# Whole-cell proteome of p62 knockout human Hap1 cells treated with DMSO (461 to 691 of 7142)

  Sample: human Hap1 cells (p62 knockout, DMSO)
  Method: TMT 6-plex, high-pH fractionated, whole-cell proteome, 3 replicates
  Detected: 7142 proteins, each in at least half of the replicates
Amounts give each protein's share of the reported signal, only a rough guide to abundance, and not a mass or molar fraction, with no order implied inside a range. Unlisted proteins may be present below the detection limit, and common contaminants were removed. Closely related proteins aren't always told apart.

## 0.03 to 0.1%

| gene name | protein id |
| --- | --- |
| ABCE1 | P61221 |
| ACAT1 | P24752 |
| ACTR3 | P61158 |
| ADAR | P55265 |
| AFDN | P55196 |
| AGL | P35573 |
| ALDH18A1 | P54886 |
| ANKLE2 | Q86XL3 |
| ANLN | Q9NQW6 |
| ANXA5 | P08758 |
| APMAP | Q9HDC9 |
| ARF3 | P61204 |
| ARHGDIA | P52565 |
| ASPH | Q12797 |
| ATL3 | Q6DD88 |
| ATP13A1 | Q9HD20 |
| ATP2B1 | P20020 |
| ATP5PD | O75947 |
| ATP5PF | P18859 |
| ATRX | P46100 |
| BAZ1A | Q9NRL2 |
| BTF3 | P20290 |
| BUB1B | O60566 |
| CAPRIN1 | Q14444 |
| CAPZB | P47756 |
| CARS1 | P49589 |
| CBX5 | P45973 |
| CCAR1 | Q8IX12 |
| CD2AP | Q9Y5K6 |
| CEP170 | Q5SW79 |
| CHAF1A | Q13111 |
| CLIP1 | P30622 |
| CLPTM1 | O96005 |
| CLUH | O75153 |
| CNOT1 | A5YKK6 |
| CNP | P09543 |
| COPG1 | Q9Y678 |
| CPD | O75976 |
| CS | O75390 |
| CTNNB1 | P35222 |
| CUL1 | Q13616 |
| CYFIP1 | Q7L576 |
| DCTN1 | Q14203 |
| DDX42 | Q86XP3 |
| DHX30 | Q7L2E3 |
| DIS3 | Q9Y2L1 |
| DKC1 | O60832 |
| DLGAP5 | Q15398 |
| DNAJA1 | P31689 |
| DNAJC2 | Q99543 |
| DSP | P15924 |
| EEF1B2 | P24534 |
| EEF1D | P29692 |
| EIF2A | Q9BY44 |
| EIF3D | O15371 |
| EIF3G | O75821 |
| EIF3H | O15372 |
| EIF3I | Q13347 |
| EIF4B | P23588 |
| EIF5 | P55010 |
| ENAH | Q8N8S7 |
| ERP29 | P30040 |
| FABP5 | Q01469 |
| FANCI | Q9NVI1 |
| FARSB | Q9NSD9 |
| FBL | P22087 |
| FEN1 | P39748 |
| FLOT2 | Q14254 |
| FTSJ3 | Q8IY81 |
| FUBP3 | Q96I24 |
| G6PD | P11413 |
| GARS1 | P41250 |
| GFPT1 | Q06210 |
| GLOD4 | Q9HC38 |
| GNAI2 | P04899 |
| GNL2 | Q13823 |
| GPD2 | P43304 |
| GTF3C1 | Q12789 |
| H1-10 | Q92522 |
| HDAC2 | Q92769 |
| HECTD1 | Q9ULT8 |
| HK2 | E9PB90 |
| HLA-A | P04439 |
| HMGCS1 | Q01581 |
| HMGN1 | P05114 |
| HMGN2 | P05204 |
| HMGN5 | P82970 |
| HMOX2 | P30519 |
| HNRNPA0 | Q13151 |
| HNRNPAB | Q99729 |
| HNRNPUL1 | Q9BUJ2 |
| HNRNPUL2 | Q1KMD3 |
| HSD17B10 | Q99714 |
| HSD17B4 | P51659 |
| IDH1 | O75874 |
| ILF2 | Q12905 |
| ITGB1 | P05556 |
| ITPR3 | Q14573 |
| JPT2 | Q9H910 |
| KARS1 | Q15046 |
| KIF11 | P52732 |
| KIF1A | Q12756 |
| KIF23 | Q02241 |
| KMT2A | Q03164 |
| LAMC1 | P11047 |
| LEMD3 | Q9Y2U8 |
| LIMA1 | Q9UHB6 |
| LMAN1 | P49257 |
| LRRC40 | Q9H9A6 |
| LRRC59 | Q96AG4 |
| LTA4H | P09960 |
| MAGED2 | Q9UNF1 |
| MAPRE1 | Q15691 |
| MARS1 | P56192 |
| MCTS1 | Q9ULC4 |
| MDC1 | Q14676 |
| MOB4 | Q9Y3A3 |
| MYL12A/MYL12B/MYL9 | P19105 |
| MYO1C | O00159 |
| NACA | E9PAV3 |
| NAP1L1 | P55209 |
| NCKAP1 | Q9Y2A7 |
| NIFK | Q9BYG3 |
| NOLC1 | Q14978 |
| NSUN2 | Q08J23 |
| NUFIP2 | Q7Z417 |
| NUP133 | Q8WUM0 |
| NUP205 | Q92621 |
| NUSAP1 | Q9BXS6 |
| OLA1 | Q9NTK5 |
| OSBPL8 | Q9BZF1 |
| PAK2 | Q13177 |
| PARK7 | Q99497 |
| PBDC1 | Q9BVG4 |
| PBRM1 | Q86U86 |
| PCBP2 | Q15366 |
| PCNA | P12004 |
| PDAP1 | Q13442 |
| PDLIM5 | Q96HC4 |
| PES1 | O00541 |
| PFAS | O15067 |
| PGD | P52209 |
| PGM1 | P36871 |
| PGM2 | Q96G03 |
| PGRMC1 | O00264 |
| PHGDH | O43175 |
| POLDIP3 | Q9BY77 |
| POLR1A | O95602 |
| POLR2A | P24928 |
| POP1 | Q99575 |
| PPM1G | O15355 |
| PPP1CA | P62136 |
| PPP1R12A | O14974 |
| PRDX6 | P30041 |
| PREP | P48147 |
| PRRC2A | P48634 |
| PSAT1 | Q9Y617 |
| PSMA1 | P25786 |
| PSMC4 | P43686 |
| PSMD11 | O00231 |
| PTK7 | Q13308 |
| PTPN1 | P18031 |
| QARS1 | P47897 |
| RAB14 | P61106 |
| RAD23B | P54727 |
| RAD50 | Q92878 |
| RAN | P62826 |
| RANBP1 | P43487 |
| RBBP7 | Q16576 |
| RBM25 | P49756 |
| RCC1 | P18754 |
| RDX | P35241 |
| RFC1 | P35251 |
| ROCK2 | O75116 |
| RPL14 | P50914 |
| RPL15 | P61313 |
| RPL19 | P84098 |
| RPL24 | P83731 |
| RPL27 | P61353 |
| RPL30 | P62888 |
| RPL34 | P49207 |
| RPL6 | Q02878 |
| RPL9 | P32969 |
| RPS10 | A0A1W2PQS6 |
| RPS12 | P25398 |
| RPS15 | P62841 |
| RPS18 | P62269 |
| RPS19 | P39019 |
| RPS24 | P62847 |
| RPS7 | P62081 |
| RPS8 | P62241 |
| SACM1L | Q9NTJ5 |
| SARS1 | P49591 |
| SART3 | Q15020 |
| SEPTIN7 | Q16181 |
| SEPTIN9 | Q9UHD8 |
| SKP1 | P63208 |
| SLK | Q9H2G2 |
| SLTM | Q9NWH9 |
| SNRPD2 | P62316 |
| SNW1 | Q13573 |
| STT3B | Q8TCJ2 |
| SUPT5H | O00267 |
| SUPT6H | Q7KZ85 |
| SYAP1 | Q96A49 |
| TAGLN2 | P37802 |
| THOC2 | Q8NI27 |
| THRAP3 | Q9Y2W1 |
| TM9SF3 | Q9HD45 |
| TPM4 | A0A2R8Y5V9 |
| TPP2 | P29144 |
| TPX2 | Q9ULW0 |
| TXLNG | Q9NUQ3 |
| TXNDC5 | Q8NBS9 |
| TXNL1 | O43396 |
| U2AF2 | P26368 |
| U2SURP | O15042 |
| UBA2 | Q9UBT2 |
| UHRF1 | Q96T88 |
| UPF1 | Q92900 |
| USP14 | P54578 |
| VDAC3 | Q9Y277 |
| VRK1 | Q99986 |
| XPO5 | Q9HAV4 |
| YLPM1 | P49750 |
| YME1L1 | Q96TA2 |
| YWHAG | P61981 |
| ZC3H11A | O75152 |
| ZC3HAV1 | Q7Z2W4 |
| ZFR | Q96KR1 |
| ZMPSTE24 | O75844 |